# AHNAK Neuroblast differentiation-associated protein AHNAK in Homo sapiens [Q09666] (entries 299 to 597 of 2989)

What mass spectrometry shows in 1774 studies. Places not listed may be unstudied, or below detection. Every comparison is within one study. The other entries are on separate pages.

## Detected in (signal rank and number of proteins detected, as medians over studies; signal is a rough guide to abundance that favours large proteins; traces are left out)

  esophagus	#24 of 2800 (6 studies, 2 to 220)
  HT-1080 cells	#33 of 5000 (5 studies, 7 to 690)
  OCI-AML5 cells	#36 of 5900 (1 study)
  U1 cells (Homo sapiens with Human immunodeficiency virus 1)	#38 of 6400 (1 study)
  dental pulp	#14 of 870 (1 study)
  dermal microvascular endothelial cells	#39 of 6700 (2 studies, 1 to 77)
  A549 cells (Homo sapiens with Influenza B virus)	#35 of 5300 (1 study)
  pancreatic tumor epithelium	#27 of 3200 (1 study)
  nasal epithelium ALI culture (Homo sapiens with Severe acute respiratory syndrome coronavirus 2)	#32 of 4300 (1 study)
  ML-2 cells	#38 of 5800 (1 study)
  KGN cells	#32 of 4100 (3 studies, 12 to 46)
  BPH1 cells	#20 of 1600 (1 study)
  WM-266-4 cells	#25 of 2500 (1 study)
  OECM-1 cells	#42 of 6700 (1 study)
  left atrium	#38 of 5300 (1 study)
  CFPAC-1 cells	#25 of 2300 (1 study)
  EBC-1 cells	#37 of 5000 (2 studies, 6 to 68)
  NUGC cells	#25 of 2200 (1 study)
  NCI-H1975 cells	#40 of 5500 (2 studies, 31 to 48)
  HMC3 cells	#48 of 8100 (2 studies, 31 to 65)
  alveoli	#20 of 1400 (1 study)
  mature monocyte-derived dendritic cells	#33 of 3800 (1 study)
  NB4 cells	#42 of 6000 (1 study)
  T24 cells	#36 of 4400 (4 studies, 1 to 720)
  conventional CD4+ T cells	#30 of 3000 (1 study)
  lung	#30 of 2900 (10 studies, middle half 10 to 51)
  KBM-7 cells	#48 of 7500 (1 study)
  mature monocyte-derived dendritic cells (Homo sapiens with human herpesvirus 1)	#34 of 3800 (1 study)
  RMG-1 cells	#28 of 2500 (1 study)
  PANC-1 cells	#41 of 5300 (9 studies, middle half 6 to 54)
  pancreatic islets	#39 of 4700 (3 studies, 27 to 770)
  NCI-H838 cells	#32 of 3100 (1 study)
  EOL-1 cells	#44 of 5900 (1 study)
  HPNE cells	#30 of 2600 (2 studies, 23 to 36)
  MSTO-211H spheroids	#11 of 360 (1 study)
  MKN45 cells	#29 of 2400 (1 study)
  sural nerve	#18 of 920 (1 study)
  epithelium overlying fibroblastic foci	#30 of 2500 (1 study)
  RCC4 cells	#48 of 6300 (1 study)
  BLM cells	#54 of 7700 (1 study)
  subcutaneous adipose tissue	#35 of 3100 (4 studies, 12 to 130)
  oral squamous cell carcinoma tissue	#26 of 1700 (1 study)
  OPM-2 cells	#57 of 8100 (1 study)
  CD8+ T cells	#29 of 2100 (5 studies, 16 to 1400)
  pancreatic duct-like organoids	#46 of 5200 (2 studies, 36 to 56)
  tubulointerstitium	#23 of 1300 (1 study)
  H226 cells	#36 of 3100 (1 study)
  prostate tumor orthograft (Homo sapiens with Mus musculus)	#35 of 3000 (1 study)
  mammary gland	#20 of 950 (1 study)
  articular chondrocytes	#41 of 4000 (2 studies, 36 to 46)
  451Lu cells	#41 of 4000 (1 study)
  intermediate monocytes	#42 of 4100 (1 study)
  monocyte-derived mature dendritic cells	#41 of 3900 (1 study)
  293T cells (Homo sapiens with Severe acute respiratory syndrome coronavirus 2)	#58 of 7600 (1 study)
  bone marrow stromal cells	#36 of 2800 (2 studies, 3 to 68)
  umbilical artery	#15 of 500 (1 study)
  pancreatic ductal adenocarcinoma xenograft (Homo sapiens with Mus musculus)	#36 of 2800 (1 study)
  neuroblastoma cells	#27 of 1600 (3 studies, 2 to 1000)
  peripheral blood mononuclear cells	#53 of 5900 (5 studies, 3 to 500)
  RPE1 cells	#38 of 3000 (5 studies, 2 to 100)
  breast	#33 of 2300 (6 studies, 4 to 140)
  glioblastoma tumor	#39 of 3100 (1 study)
  A375 cells	#52 of 5600 (16 studies, middle half 16 to 130)
  LM3 cells	#51 of 5300 (1 study)
  pancreatic tumor stroma	#31 of 1900 (1 study)
  lung microvascular endothelial cells	#48 of 4600 (1 study)
  U-87 MG cells	#51 of 5200 (4 studies, 3 to 400)
  H4 neuroglioma cells	#42 of 3500 (1 study)
  D283 Med cells	#70 of 9600 (1 study)
  breast tumor	#44 of 3700 (8 studies, middle half 22 to 87)
  epidermal keratinocytes	#39 of 2900 (3 studies, 17 to 69)
  adipose-derived stem cells	#40 of 3100 (1 study)
  metastatic pancreatic ductal adenocarcinoma tumor	#61 of 7000 (1 study)
  chorionic villus	#19 of 680 (1 study)
  skeletal muscle myotubes	#44 of 3400 (2 studies, 1 to 86)
  paraganglioma	#44 of 3500 (1 study)
  AML blasts	#58 of 5800 (2 studies, 15 to 100)
  pancreatic stroma	#34 of 2000 (1 study)
  mature monocyte-derived dendritic cells (Homo sapiens with human herpesvirus 2)	#48 of 3800 (1 study)
  skin	#33 of 1800 (15 studies, middle half 16 to 58)
  cardiac fibroblasts	#44 of 3200 (2 studies, 11 to 78)
  kidney cortex	#44 of 3100 (3 studies, 7 to 580)
  small airway	#41 of 2600 (1 study)
  HFF-1 cells	#55 of 4700 (4 studies, 3 to 610)
  BT40 cells	#55 of 4600 (1 study)
  astrocytes	#51 of 4000 (3 studies, 7 to 260)
  lung tumor	#56 of 4700 (5 studies, 4 to 110)
  EGI-1 cells	#62 of 5800 (1 study)
  JHOC-5 cells	#68 of 6900 (2 studies, 45 to 90)
  lymph	#13 of 250 (1 study)
  umbilical vein endothelial cells	#52 of 4100 (6 studies, 16 to 150)
  vestibular schwannoma	#19 of 530 (1 study)
  RH36 cells	#54 of 4300 (1 study)
  monocyte-derived mature dendritic cells (Homo sapiens with Human alphaherpesvirus 1)	#52 of 3900 (1 study)
  OVCAR-3 cells	#72 of 7300 (3 studies, 53 to 130)
  CuFi-5 cells	#51 of 3700 (1 study)
  iPSC-derived astrocytes	#70 of 6800 (4 studies, 7 to 150)
  pancreatic ductal adenocarcinoma cells	#32 of 1400 (1 study)
  AC16 cells	#68 of 6500 (2 studies, 57 to 79)
  buccal epithelial cells	#18 of 440 (1 study)
  naive pluripotent stem cells	#56 of 4300 (1 study)
  cholangiocytes	#74 of 7500 (1 study)
  H441 cells	#75 of 7600 (3 studies, 40 to 370)
  monocyte-derived mature dendritic cells (Homo sapiens with Human alphaherpesvirus 2)	#54 of 3900 (1 study)
  coronary artery endothelial cells	#55 of 3900 (4 studies, 1 to 120)
  esophageal epithelium	#44 of 2500 (1 study)
  monocyte-derived macrophages	#52 of 3400 (11 studies, middle half 16 to 110)
  prostate cancer organoids	#75 of 7100 (1 study)
  tumor-associated macrophages	#61 of 4700 (2 studies, 57 to 65)
  cytotrophoblast progenitor cells	#49 of 2900 (1 study)
  adipocytes	#56 of 3700 (2 studies, 2 to 110)
  bone marrow mesenchymal progenitor cells	#54 of 3500 (1 study)
  trigeminal ganglion	#44 of 2300 (1 study)
  glioblastoma stem cells	#50 of 2900 (2 studies, 49 to 51)
  Caki-1 cells	#38 of 1700 (2 studies, 9 to 68)
  myotubes	#47 of 2500 (3 studies, 25 to 65)
  H1688 cells	#44 of 2200 (1 study)
  anterior lens capsule	#70 of 5500 (1 study)
  head and neck squamous cell carcinoma tumor	#91 of 9200 (1 study)
  HCT116 cells	#69 of 5300 (33 studies, middle half 23 to 260)
  Hs68 cells	#33 of 1200 (1 study)
  HSC-6 cells	#56 of 3200 (1 study)
  activated CD4+ T cells	#58 of 3400 (1 study)
  MD55A3 cells	#87 of 7700 (1 study)
  PANC-1 and stellate cell co-culture	#47 of 2200 (1 study)
  iPSC-derived neural cells	#93 of 8300 (1 study)
  jaw bone	#14 of 190 (1 study)
  BT12 cells	#50 of 2400 (1 study)
  H1975 cells	#57 of 3000 (1 study)
  SW480 cells	#84 of 6500 (9 studies, middle half 44 to 200)
  uterosacral ligament	#31 of 870 (1 study)
  adipose-derived mesenchymal stromal cells	#8 of 57 (1 study)
  KM12 cells	#79 of 5500 (2 studies, 31 to 130)
  MFM223 and MDA-MB-231 cells	#89 of 6900 (1 study)
  MCF7 cells	#70 of 4200 (36 studies, middle half 10 to 180)
  testicular peritubular cells	#54 of 2600 (2 studies, 40 to 69)
  UT-7 cells	#83 of 5900 (1 study)
  NB1 cells	#99 of 8300 (2 studies, 1 to 200)
  peripheral nerve	#23 of 450 (1 study)
  DAOY cells	#84 of 5900 (2 studies, 82 to 86)
  carotid atherosclerotic plaque	#60 of 3000 (2 studies, 2 to 120)
  LN-229 cells	#48 of 2000 (2 studies, 46 to 51)
  alveolar type 2 epithelial cells	#56 of 2600 (1 study)
  OVCAR-8 cells	#86 of 6000 (3 studies, 1 to 100)
  HFF-1 cells (Homo sapiens with Monkeypox virus)	#61 of 3000 (1 study)
  dermis	#53 of 2300 (3 studies, 5 to 72)
  cervix	#24 of 460 (1 study)
  MelJuSo cells	#80 of 5000 (2 studies, 12 to 150)
  OMM2.3 cells	#65 of 3300 (1 study)
  keratinocytes	#72 of 4100 (6 studies, 1 to 230)
  bone marrow leukemic blasts	#53 of 2200 (1 study)
  colorectal tumor	#73 of 4000 (5 studies, 31 to 140)
  MKN cells	#55 of 2200 (1 study)
  SaOS-2 cells	#87 of 5400 (2 studies, 66 to 110)
  air-liquid interface bronchial epithelial cultures (Homo sapiens with Rhinovirus C)	#52 of 1900 (1 study)
  UPMM2 cells	#65 of 3000 (1 study)
  induced hepatocytes	#92 of 5900 (1 study)
  premotor cortex	#74 of 3700 (1 study)
  liver spheroids	#74 of 3700 (2 studies, 26 to 120)
  naive T cells	#90 of 5400 (1 study)
  Caki-2 cells	#37 of 910 (1 study)
  BEAS-2B cells	#62 of 2500 (3 studies, 53 to 410)
  BJ fibroblasts	#62 of 2500 (1 study)
  ReN-derived astrocytes	#60 of 2300 (1 study)
  THP-1 cells (Homo sapiens with Semliki Forest virus)	#88 of 4900 (1 study)
  KURAMOCHI cells	#91 of 5100 (1 study)
  PL-21 cells	#98 of 5700 (1 study)
  transplanted colon organoids	#89 of 4700 (1 study)
  ileal surface epithelium	#43 of 1100 (1 study)
  Huh7 cells	#110 of 6500 (14 studies, middle half 42 to 230)
  HCT-15 cells	#100 of 5900 (2 studies, 27 to 180)
  AMO-1 cells	#84 of 3900 (2 studies, 6 to 160)
  SCC-25 cells	#77 of 3300 (1 study)
  placental villi (Homo sapiens with Zika virus)	#78 of 3200 (1 study)
  circulating osteoprogenitor cells	#74 of 2900 (1 study)
  IGROV1 cells	#100 of 5200 (1 study)
  UPMM3 cells	#80 of 3200 (1 study)
  LN-18 cells	#67 of 2300 (1 study)
  HT-29 cells	#120 of 7100 (6 studies, 3 to 530)
  prostate cancer cells	#120 of 7100 (3 studies, 38 to 920)
  pancreatic cancer cells	#110 of 6300 (3 studies, 37 to 140)
  AGS cells	#100 of 5300 (3 studies, 59 to 180)
  Burkitt lymphoma tumor	#100 of 4900 (1 study)
  iPSC-derived cardiac cells	#120 of 6800 (1 study)
  menstrual blood-derived mesenchymal stem cells	#52 of 1300 (1 study)
  umbilical cord blood	#68 of 2200 (1 study)
  endometrial stromal cells	#52 of 1300 (1 study)
  thoracic aorta	#120 of 6800 (1 study)
  placental villi	#84 of 3200 (1 study)
  cartilage	#37 of 620 (1 study)
  endometrium	#94 of 4000 (1 study)
  LP-1 cells	#140 of 8100 (1 study)
  colon goblet cells	#120 of 6800 (1 study)
  SK-MEL-147 cells	#140 of 8000 (1 study)
  DU145 cells	#120 of 6200 (2 studies, 110 to 130)
  Ewing sarcoma cells	#130 of 7300 (1 study)
  epidermis of skin equivalent	#94 of 3700 (1 study)
  THP-1 macrophages	#88 of 3200 (11 studies, middle half 54 to 330)
  glioma stem cells	#130 of 7000 (3 studies, 68 to 190)
  glomeruli	#55 of 1200 (4 studies, 9 to 90)
  bone marrow mesenchymal stem cells	#100 of 4000 (3 studies, 1 to 490)
  breast lobules	#48 of 900 (1 study)
  3D bone model	#93 of 3300 (1 study)
  interventricular septum	#120 of 5400 (1 study)
  outer annulus fibrosus	#63 of 1500 (1 study)
  olfactory neuroepithelial cells	#88 of 2900 (1 study)
  MDA-MB-435 cells	#74 of 2000 (1 study)
  SK-MEL-239 cells	#110 of 4700 (1 study)
  adrenal medulla	#82 of 2400 (1 study)
  NIH:OVCAR-3 cells	#120 of 4900 (1 study)
  iPSC-derived cardiomyocytes	#120 of 4600 (8 studies, middle half 33 to 260)
  1411H cells	#79 of 2100 (1 study)
  UMRC-2 cells	#86 of 2400 (1 study)
  SK-HEP-1 cells	#110 of 3600 (1 study)
  fibroblastic foci	#79 of 2000 (2 studies, 14 to 140)
  heart left ventricle	#99 of 3100 (5 studies, 16 to 280)
  Ishikawa cells	#130 of 5400 (2 studies, 31 to 230)
  colon	#110 of 3500 (10 studies, middle half 48 to 220)
  A375R cells	#140 of 5600 (1 study)
  A549-ACE2 cells	#140 of 5700 (3 studies, 1 to 240)
  tumor interstitial fluid	#68 of 1400 (2 studies, 67 to 70)
  pancreatic stellate cells	#95 of 2600 (2 studies, 59 to 130)
  A549-ACE2 cells (Homo sapiens with Severe acute respiratory syndrome coronavirus 2)	#140 of 5700 (3 studies, 2 to 220)
  metastatic tumor	#85 of 2100 (1 study)
  Caco-2 cells	#130 of 4500 (7 studies, 1 to 1200)
  SNU-387 cells	#150 of 6300 (2 studies, 75 to 230)
  prostate tumor xenograft	#74 of 1500 (1 study)
  U937 cells	#140 of 5400 (6 studies, 25 to 170)
  left ventricle	#140 of 5000 (5 studies, 45 to 290)
  liver metastasis	#160 of 7000 (1 study)
  CD4+ T cells	#100 of 2700 (5 studies, 22 to 2500)
  hTERT-BJ-5ta fibroblasts	#94 of 2300 (1 study)
  meninges	#100 of 2800 (2 studies, 9 to 200)
  T cells	#120 of 3900 (6 studies, 43 to 330)
  oral squamous cell carcinoma	#130 of 4600 (1 study)
  lung adenocarcinoma cells	#170 of 7100 (2 studies, 12 to 320)
  kidney	#110 of 3000 (9 studies, middle half 34 to 470)
  A549-ACE2 cells (Homo sapiens with Severe acute respiratory syndrome-related coronavirus)	#150 of 5700 (1 study)
  PSN1 cells	#190 of 8900 (1 study)
  colon organoids	#120 of 3300 (3 studies, 25 to 130)
  aortic valve	#130 of 3800 (1 study)
  H1299 cells	#180 of 7300 (3 studies, 62 to 220)
  melanoma	#180 of 7300 (3 studies, 18 to 630)
  OE33 cells	#140 of 4600 (2 studies, 30 to 260)
  induced regulatory T cells	#130 of 3500 (1 study)
  ovary	#130 of 3600 (2 studies, 66 to 190)
  sonicate fluid	#94 of 1900 (2 studies, 39 to 150)
  HSB-2 cells	#130 of 3300 (1 study)
  cultured breast cell line	#190 of 6900 (1 study)
  gingiva	#85 of 1400 (1 study)
  femoral artery	#140 of 3600 (1 study)
  B cells	#120 of 2900 (3 studies, 1 to 1100)
  RD cells	#200 of 7700 (2 studies, 120 to 290)
  urinary bladder	#160 of 4600 (1 study)
  intrahepatic cholangiocarcinoma cell lines	#120 of 2700 (1 study)
  motor cortex	#130 of 3000 (1 study)
  HAP1 cells	#200 of 7000 (12 studies, middle half 5 to 310)
  iPSC-derived endothelial cells	#200 of 6700 (1 study)
  NCI-H23 cells	#180 of 5400 (2 studies, 97 to 260)
  intestinal organoid monolayers (Homo sapiens with microbial community)	#190 of 6300 (1 study)
  SIG-M5 cells	#190 of 5800 (1 study)
  OSU-CLL cells	#74 of 840 (1 study)
  bile duct	#140 of 2800 (2 studies, 130 to 140)
  choroid plexus organoids	#210 of 6300 (1 study)
  naive B cells	#150 of 3300 (2 studies, 150 to 160)
  SD-1 cells	#200 of 5700 (1 study)
  143B cells	#180 of 4500 (1 study)
  HK-2 cells	#180 of 4600 (2 studies, 150 to 220)
  OVSAHO cells	#190 of 5000 (1 study)
  prostate	#140 of 2500 (4 studies, 8 to 250)
  lung airway cells	#100 of 1500 (1 study)
  hESC-derived organoids	#230 of 7200 (1 study)
  peritoneum	#49 of 320 (1 study)
  skin tumor	#160 of 3500 (2 studies, 89 to 240)
  LS174T cells	#190 of 4700 (2 studies, 52 to 330)
  chronic lymphocytic leukemia cells	#170 of 3800 (3 studies, 110 to 1200)
  dorsolateral prefrontal cortex	#150 of 2800 (1 study)
  skin organoid epidermis	#240 of 7100 (1 study)
  22Rv1 cells	#210 of 5100 (8 studies, middle half 66 to 400)
  HGEK-16 gingival keratinocytes	#160 of 3100 (1 study)
  HepaRG cells	#140 of 2200 (3 studies, 4 to 220)
  SK-MEL-2 cells	#240 of 6600 (1 study)
  iPSC-derived macrophages	#200 of 4500 (4 studies, 54 to 600)
  dermal interstitial fluid	#110 of 1300 (1 study)
  embryo	#100 of 1200 (1 study)
  HGEK-16 gingival keratinocytes (Homo sapiens with Aggregatibacter aphrophilus)	#180 of 3300 (1 study)
  iPSC-derived cardioids	#210 of 4600 (1 study)
  CD8+ CAR-T cells	#240 of 6400 (1 study)
  ES-2 cells	#210 of 4800 (1 study)
  maternal-fetal contact region	#110 of 1200 (1 study)
  tear fluid and conjunctival cells	#100 of 1100 (1 study)
  OMM2.5 cells	#180 of 3400 (1 study)
  pancreas	#190 of 3600 (6 studies, 70 to 780)
  HEK293A cells	#210 of 4400 (1 study)
  HGEK-16 gingival keratinocytes (Homo sapiens with Aggregatibacter aphrophilus with Aggregatibacter actinomycetemcomitans)	#180 of 3300 (1 study)
  THP-1 cells	#220 of 4600 (18 studies, middle half 30 to 610)
  arterial media	#83 of 670 (1 study)
  HGEK-16 gingival keratinocytes (Homo sapiens with Aggregatibacter actinomycetemcomitans)	#180 of 3300 (1 study)
  soleus muscle	#220 of 4700 (2 studies, 140 to 300)